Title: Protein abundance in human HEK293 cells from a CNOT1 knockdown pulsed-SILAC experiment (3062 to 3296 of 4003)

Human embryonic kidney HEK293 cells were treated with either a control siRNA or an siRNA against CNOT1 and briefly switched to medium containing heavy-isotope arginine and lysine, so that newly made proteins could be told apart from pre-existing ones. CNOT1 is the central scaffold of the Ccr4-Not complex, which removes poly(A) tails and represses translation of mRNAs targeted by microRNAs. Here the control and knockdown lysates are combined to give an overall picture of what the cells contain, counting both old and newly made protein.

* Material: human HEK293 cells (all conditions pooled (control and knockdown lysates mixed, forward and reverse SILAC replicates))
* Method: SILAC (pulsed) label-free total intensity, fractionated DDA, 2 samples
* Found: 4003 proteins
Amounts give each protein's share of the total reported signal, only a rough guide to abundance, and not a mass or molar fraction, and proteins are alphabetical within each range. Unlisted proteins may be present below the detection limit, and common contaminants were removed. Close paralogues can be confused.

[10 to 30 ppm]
Symbol,Protein id,Protein
AARSD1,Q9BTE6,Alanyl-tRNA editing protein Aarsd1
ACBD5,Q5T8D3,Acyl-CoA-binding domain-containing protein 5
ACO1,P21399,Cytoplasmic aconitate hydratase
ADPRS,Q9NX46,ADP-ribosylhydrolase ARH3
AGAP3,Q96P47,"Arf-GAP with GTPase, ANK repeat and PH domain-containing protein 3"
ANAPC1,Q9H1A4,Anaphase-promoting complex subunit 1
ANAPC4,Q9UJX5,Anaphase-promoting complex subunit 4
AP2M1,Q96CW1,AP-2 complex subunit mu
AP3M1/AP3M2,Q9Y2T2,AP-3 complex subunit mu-1
APLP2,Q06481,Amyloid beta precursor like protein 2
ARAP1,Q96P48,"Arf-GAP with Rho-GAP domain, ANK repeat and PH domain-containing protein 1"
ARID2,Q68CP9,AT-rich interactive domain-containing protein 2
ARK2N,Q96B23,Protein ARK2N
ATG2B,Q96BY7,Autophagy-related protein 2 homolog B
ATG7,O95352,Ubiquitin-like modifier-activating enzyme ATG7
AURKB,Q96GD4,Aurora kinase B
BAIAP2,Q9UQB8,BAR/IMD domain-containing adapter protein 2
BOP1,Q14137,Ribosome biogenesis protein BOP1
C19orf53,Q9UNZ5,Leydig cell tumor 10 kDa protein homolog
CAND2,O75155,Cullin-associated NEDD8-dissociated protein 2
CAPN1,P07384,Calpain-1 catalytic subunit
CASK,O14936,Peripheral plasma membrane protein CASK
CBX4,O00257,E3 SUMO-protein ligase CBX4
CCDC186,Q7Z3E2,Coiled-coil domain-containing protein 186
CCDC8,Q9H0W5,Coiled-coil domain-containing protein 8
CCDC85B,Q15834,Coiled-coil domain-containing protein 85B
CCDC88A,Q3V6T2,Girdin
CCNB2,O95067,G2/mitotic-specific cyclin-B2
CDC42EP1,Q00587,Cdc42 effector protein 1
CDC7,O00311,Cell division cycle 7-related protein kinase
CDK13,Q14004,Cyclin-dependent kinase 13
CDK9,P50750,Cyclin-dependent kinase 9
CEP350,Q5VT06,Centrosome-associated protein 350
CEPT1,Q9Y6K0,Choline/ethanolaminephosphotransferase 1
CHCHD4,Q8N4Q1,Mitochondrial intermembrane space import and assembly protein 40
CLPTM1,O96005,Putative lipid scramblase CLPTM1
COL4A2,P08572,Collagen alpha-2(IV) chain
COMT,P21964,Catechol O-methyltransferase
CPPED1,Q9BRF8,Serine/threonine-protein phosphatase CPPED1
CRYBG3,Q68DQ2,Very large A-kinase anchor protein
CSTF1,Q05048,Cleavage stimulation factor subunit 1
CTU1,Q7Z7A3,Cytoplasmic tRNA 2-thiolation protein 1
DDX54,Q8TDD1,ATP-dependent RNA helicase DDX54
DDX6,P26196,Probable ATP-dependent RNA helicase DDX6
DIAPH3,Q9NSV4,Protein diaphanous homolog 3
DICER1,Q9UPY3,Endoribonuclease Dicer
DNAJB6,O75190,DnaJ homolog subfamily B member 6
DNAJC17,Q9NVM6,DnaJ homolog subfamily C member 17
DNAL1,Q4LDG9,Dynein axonemal light chain 1
DPH2,Q9BQC3,2-(3-amino-3-carboxypropyl)histidine synthase subunit 2
DTL,Q9NZJ0,Denticleless protein homolog
DTNA,Q9Y4J8,Dystrobrevin alpha
DUSP12,Q9UNI6,Dual specificity protein phosphatase 12
DYRK1A,Q13627,Dual specificity tyrosine-phosphorylation-regulated kinase 1A
EAF1,Q96JC9,ELL-associated factor 1
ELF1,P32519,ETS-related transcription factor Elf-1
EMC3,Q9P0I2,ER membrane protein complex subunit 3
EPN2,O95208,Epsin-2
ERBIN,Q96RT1,Erbin
EXOC7,Q9UPT5,Exocyst complex component 7
EXOSC8,Q96B26,Exosome complex component RRP43
FAF2,Q96CS3,FAS-associated factor 2
FAM241A,Q8N8J7,Uncharacterized protein FAM241A
FAM241B,Q96D05,Protein FAM241B
FAU,E9PR30,FAU ubiquitin like and ribosomal protein S30 fusion
FBRS,Q9HAH7,Probable fibrosin-1
FDFT1,P37268,Squalene synthase
FLII,Q13045,Protein flightless-1 homolog
FSD1,Q9BTV5,Fibronectin type III and SPRY domain-containing protein 1
GID8,Q9NWU2,Glucose-induced degradation protein 8 homolog
GIT2,Q14161,ARF GTPase-activating protein GIT2
GLA,P06280,Alpha-galactosidase A
GPATCH1,Q9BRR8,G patch domain-containing protein 1
GPC4,O75487,Glypican-4
GPRASP2,Q96D09,G-protein coupled receptor-associated sorting protein 2
GPRIN1,Q7Z2K8,G protein-regulated inducer of neurite outgrowth 1
GPX4,P36969,Phospholipid hydroperoxide glutathione peroxidase GPX4
GRPEL2,Q8TAA5,"GrpE protein homolog 2, mitochondrial"
GSTM2/GSTM4/GSTM1,P28161,Glutathione S-transferase Mu 2
GTF3C1,Q12789,General transcription factor 3C polypeptide 1
H2BC12/H2BC11/H2BC12L,O60814,Histone H2B type 1-K
HADHB,P55084,"Trifunctional enzyme subunit beta, mitochondrial"
HEMK2,Q9Y5N5,Methyltransferase HEMK2
HMGA2,P52926,High mobility group protein HMGI-C
HMOX1,P09601,Heme oxygenase 1
HNRNPLL,Q8WVV9,Heterogeneous nuclear ribonucleoprotein L-like
HOMER2,Q9NSB8,Homer protein homolog 2
HOOK1,Q9UJC3,Protein Hook homolog 1
IDH2,P48735,"Isocitrate dehydrogenase [NADP], mitochondrial"
IFT74,Q96LB3,Intraflagellar transport protein 74 homolog
ILVBL,A1L0T0,2-hydroxyacyl-CoA lyase 2
KATNA1,O75449,Katanin p60 ATPase-containing subunit A1
KDM1A,O60341,Lysine-specific histone demethylase 1A
KIDINS220,Q9ULH0,Kinase D-interacting substrate of 220 kDa
KIF23,Q02241,Kinesin-like protein KIF23
KLRG2,A4D1S0,Killer cell lectin-like receptor subfamily G member 2
KYAT3,Q6YP21,Kynurenine--oxoglutarate transaminase 3
L1RE1,Q9UN81,LINE-1 retrotransposable element ORF1 protein
LONP1,P36776,"Lon protease homolog, mitochondrial"
LSM14B,Q9BX40,Protein LSM14 homolog B
MAD1L1,Q9Y6D9,Mitotic spindle assembly checkpoint protein MAD1
MAML1,Q92585,Mastermind-like protein 1
MB21D2,Q8IYB1,Nucleotidyltransferase MB21D2
MECR,Q9BV79,"Enoyl-[acyl-carrier-protein] reductase, mitochondrial"
MED16,Q9Y2X0,Mediator of RNA polymerase II transcription subunit 16
MED25,Q71SY5,Mediator of RNA polymerase II transcription subunit 25
METTL14,Q9HCE5,N(6)-adenosine-methyltransferase non-catalytic subunit METTL14
MGA,Q8IWI9,MAX gene-associated protein
MNT,Q99583,Max-binding protein MNT
MPDU1,O75352,Mannose-P-dolichol utilization defect 1 protein
MPP1,Q00013,55 kDa erythrocyte membrane protein
MRPL16,Q9NX20,Large ribosomal subunit protein uL16m
MRPS17,Q9Y2R5,Small ribosomal subunit protein uS17m
MTIF3,Q9H2K0,"Translation initiation factor IF-3, mitochondrial"
MYL6B,P14649,Myosin light chain 6B
NACC1,Q96RE7,Nucleus accumbens-associated protein 1
NCK1,P16333,SH2/SH3 adapter protein NCK1
NCOA3,Q9Y6Q9,Nuclear receptor coactivator 3
NCOR2,Q9Y618,Nuclear receptor corepressor 2
NDRG2,Q9UN36,Protein NDRG2
NDUFA1,O15239,NADH dehydrogenase [ubiquinone] 1 alpha subcomplex subunit 1
NDUFA10,O95299,"NADH dehydrogenase [ubiquinone] 1 alpha subcomplex subunit 10, mitochondrial"
NDUFB8,O95169,"NADH dehydrogenase [ubiquinone] 1 beta subcomplex subunit 8, mitochondrial"
NIT1,Q86X76,Deaminated glutathione amidase
NOC3L,Q8WTT2,Nucleolar complex protein 3 homolog
NSMCE3,Q96MG7,Non-structural maintenance of chromosomes element 3 homolog
NT5C3B,Q969T7,7-methylguanosine phosphate-specific 5'-nucleotidase
NUMBL,Q9Y6R0,Numb-like protein
NUP88,Q99567,Nuclear pore complex protein Nup88
NXF1,Q9UBU9,Nuclear RNA export factor 1
OSER1,Q9NX31,Oxidative stress-responsive serine-rich protein 1
OXSM,Q9NWU1,"3-oxoacyl-[acyl-carrier-protein] synthase, mitochondrial"
PAIP1,Q9H074,Polyadenylate-binding protein-interacting protein 1
PCBD1,P61457,Pterin-4-alpha-carbinolamine dehydratase
PIP4K2A/PIP4K2B,P48426,Phosphatidylinositol 5-phosphate 4-kinase type-2 alpha
PIP4P1,Q86T03,"Type 1 phosphatidylinositol 4,5-bisphosphate 4-phosphatase"
PIP5K1A,Q99755,Phosphatidylinositol 4-phosphate 5-kinase type-1 alpha
PLBD2,Q8NHP8,Putative phospholipase B-like 2
PLEKHA5,Q9HAU0,Pleckstrin homology domain-containing family A member 5
PODXL,O00592,Podocalyxin
POLR2M,P0CAP2,DNA-directed RNA polymerase II subunit GRINL1A
POMP,Q9Y244,Proteasome maturation protein
PPCS,Q9HAB8,Phosphopantothenate--cysteine ligase
PPP1R13B,Q96KQ4,Apoptosis-stimulating of p53 protein 1
PPP3CB,P16298,Serine/threonine-protein phosphatase 2B catalytic subunit beta isoform
PPP6C,O00743,Serine/threonine-protein phosphatase 6 catalytic subunit
PREP,P48147,Prolyl endopeptidase
PRIM1,P49642,DNA primase small subunit
PROSER1,Q86XN7,Proline and serine-rich protein 1
PRPSAP1,Q14558,Phosphoribosyl pyrophosphate synthase-associated protein 1
PSRC1,Q6PGN9,Proline/serine-rich coiled-coil protein 1
PUS1,Q9Y606,Pseudouridylate synthase 1 homolog
RABEP2,Q9H5N1,Rab GTPase-binding effector protein 2
RACGAP1,Q9H0H5,Rac GTPase-activating protein 1
RAD21,O60216,Double-strand-break repair protein rad21 homolog
RADX,Q6NSI4,RPA-related protein RADX
RALGAPA1,Q6GYQ0,Ral GTPase-activating protein subunit alpha-1
RAP2B/RAP2A,P61225,Ras-related protein Rap-2b
RBM7,Q9Y580,RNA-binding protein 7
RDH11,Q8TC12,Retinol dehydrogenase 11
RECQL5,O94762,ATP-dependent DNA helicase Q5
REL,Q04864,Proto-oncogene c-Rel
RPL26L1,Q9UNX3,Ribosomal protein uL24-like
RPP40,O75818,Ribonuclease P protein subunit p40
RRM2B,Q7LG56,Ribonucleoside-diphosphate reductase subunit M2 B
RTCA,O00442,RNA 3'-terminal phosphate cyclase
SACM1L,Q9NTJ5,Phosphatidylinositol-3-phosphatase SAC1
SAP130,Q9H0E3,Histone deacetylase complex subunit SAP130
SGF29,Q96ES7,SAGA-associated factor 29
SH2D4A,Q9H788,SH2 domain-containing protein 4A
SH3PXD2B,A1X283,SH3 and PX domain-containing protein 2B
SHC1,P29353,SHC-transforming protein 1
SIK3,Q9Y2K2,Serine/threonine-protein kinase SIK3
SIMC1,Q8NDZ2,SUMO-interacting motif-containing protein 1
SLX9,Q9NSI2,Ribosome biogenesis protein SLX9 homolog
SMC5,Q8IY18,Structural maintenance of chromosomes protein 5
SMTN,P53814,Smoothelin
SNF8,Q96H20,Vacuolar-sorting protein SNF8
SNUPN,O95149,Snurportin-1
SNX4,O95219,Sorting nexin-4
SON,P18583,Protein SON
STAG3,Q9UJ98,Cohesin subunit SA-3
SUZ12,Q15022,Polycomb protein SUZ12
TARDBP,Q13148,TAR DNA-binding protein 43
TATDN3,Q17R31,Deoxyribonuclease TATDN3
TCF25,Q9BQ70,Ribosome quality control complex subunit TCF25
TDRD3,Q9H7E2,Tudor domain-containing protein 3
TGOLN2,O43493,Trans-Golgi network integral membrane protein 2
THOC5,Q13769,THO complex subunit 5
TIMM21,Q9BVV7,Mitochondrial import inner membrane translocase subunit Tim21
TKFC,Q3LXA3,Triokinase/FMN cyclase
TLK1,Q9UKI8,Serine/threonine-protein kinase tousled-like 1
TLK2,Q86UE8,Serine/threonine-protein kinase tousled-like 2
TMEM167A,Q8TBQ9,Protein kish-A
TMEM41B,Q5BJD5,Transmembrane protein 41B
TRAPPC12,Q8WVT3,Trafficking protein particle complex subunit 12
TRNT1,Q96Q11,"CCA tRNA nucleotidyltransferase 1, mitochondrial"
TST,Q16762,Thiosulfate sulfurtransferase
UBE2D2,P62837,Ubiquitin-conjugating enzyme E2 D2
UBE2Z,Q9H832,Ubiquitin-conjugating enzyme E2 Z
UBLCP1,Q8WVY7,Ubiquitin-like domain-containing CTD phosphatase 1
UFL1,O94874,E3 UFM1-protein ligase 1
USP9X/USP9Y,Q93008,Ubiquitin carboxyl-terminal hydrolase 9X
VPS25,Q9BRG1,Vacuolar protein-sorting-associated protein 25
VTI1A,Q96AJ9,Vesicle transport through interaction with t-SNAREs homolog 1A
WDCP,Q9H6R7,WD repeat and coiled-coil-containing protein
WDR77,Q9BQA1,Methylosome protein WDR77
WDR91,A4D1P6,WD repeat-containing protein 91
ZBTB7A,O95365,Zinc finger and BTB domain-containing protein 7A
ZMYND8,Q9ULU4,MYND-type zinc finger-containing chromatin reader ZMYND8
ZNF592,Q92610,Zinc finger protein 592
ZNF689,Q96CS4,Zinc finger protein 689
ZNHIT2,Q9UHR6,Zinc finger HIT domain-containing protein 2
ZZEF1,O43149,Zinc finger ZZ-type and EF-hand domain-containing protein 1

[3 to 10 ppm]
Gene,Protein id,Name
ARHGAP1,Q07960,Rho GTPase-activating protein 1
ATAD3A,Q9NVI7,ATPase family AAA domain-containing protein 3A
CBFB,Q13951,Core-binding factor subunit beta
CIP2A,Q8TCG1,Protein CIP2A
DPP9,Q86TI2,Dipeptidyl peptidase 9
EDRF1,Q3B7T1,Erythroid differentiation-related factor 1
FOXC1,Q12948,Forkhead box protein C1
GAS1,P54826,Growth arrest-specific protein 1
GNAS/GNAL,Q5JWF2,Guanine nucleotide-binding protein G(s) subunit alpha isoforms XLas
GPBP1,Q86WP2,Vasculin
NKAPD1,Q6ZUT1,Uncharacterized protein NKAPD1
PPIL1,Q9Y3C6,Peptidyl-prolyl cis-trans isomerase-like 1
RNF220,Q5VTB9,E3 ubiquitin-protein ligase RNF220
SKIC8,Q9GZS3,Superkiller complex protein 8
SPTBN2,O15020,"Spectrin beta chain, non-erythrocytic 2"
TFIP11,Q9UBB9,Tuftelin-interacting protein 11
TXNRD2,Q9NNW7,"Thioredoxin reductase 2, mitochondrial"
USP13,Q92995,Ubiquitin carboxyl-terminal hydrolase 13
ZCRB1,Q8TBF4,Zinc finger CCHC-type and RNA-binding motif-containing protein 1
ZMIZ1,Q9ULJ6,Zinc finger MIZ domain-containing protein 1
ZW10,O43264,Centromere/kinetochore protein zw10 homolog